== Drosophila melanogaster Enolase-phosphatase E1 (Enoph) [Q9VN95] ==

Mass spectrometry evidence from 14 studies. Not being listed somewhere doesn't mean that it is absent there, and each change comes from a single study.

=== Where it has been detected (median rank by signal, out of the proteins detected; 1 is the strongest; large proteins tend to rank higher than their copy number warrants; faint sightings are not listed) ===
preblastoderm embryo extract — no. 370 of 2500 (1 study)
testis — no. 750 of 5700 (1 study)
S2R+ cells — no. 1000 of 4200 (1 study)
head — no. 1700 of 5300 (3 studies, 970 to 1800)
embryo — no. 1100 of 1600 (1 study)
midgut — no. 1400 of 2400 (1 study)
prepupa — no. 2800 of 6900 (1 study)
whole body — no. 2100 of 3100 (3 studies, 1200 to 2700)
larva — no. 2900 of 5100 (2 studies, 2500 to 3400)

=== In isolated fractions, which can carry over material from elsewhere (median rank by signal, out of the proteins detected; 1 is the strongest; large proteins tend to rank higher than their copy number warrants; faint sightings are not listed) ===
L2-4 cells, cytoplasm — no. 600 of 3300 (1 study)

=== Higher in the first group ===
dissected guts of adult male Drosophila melanogaster; P. entomophila infection (6 h) vs uninfected: 2x (n=5)
dissected guts of adult male Drosophila melanogaster; P. entomophila infection (16 h) vs uninfected: 2x (n=5)
dissected guts of adult female Drosophila melanogaster; P. entomophila infection (16 h) vs uninfected: 1.9x (n=5)

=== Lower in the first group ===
Drosophila S2R+ cells; Fl(2)d knockdown vs lacZ control knockdown: 1.7x (n=4)